# mmut Methylmalonyl-CoA mutase, mitochondrial, Danio rerio [A5D6S3]

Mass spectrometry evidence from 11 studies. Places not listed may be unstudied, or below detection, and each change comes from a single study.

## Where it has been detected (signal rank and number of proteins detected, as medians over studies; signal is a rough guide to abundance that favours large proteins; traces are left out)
sperm  rank 300 of 4700 (1 study)
heart atrium  rank 190 of 830 (1 study)
liver  rank 590 of 5200 (1 study)
heart  rank 290 of 1200 (1 study)
PAC2 cells  rank 880 of 6400 (1 study)
embryo  rank 600 of 2700 (2 studies, 200 to 1000)
gastrointestinal tract  rank 830 of 1700 (1 study)
endothelial cells  rank 1200 of 2000 (1 study)

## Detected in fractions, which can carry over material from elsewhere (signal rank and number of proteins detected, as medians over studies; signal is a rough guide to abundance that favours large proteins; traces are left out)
skeletal muscle, mitochondria  rank 150 of 1100 (1 study)
retina photoreceptors, outer segments  rank 190 of 1000 (1 study)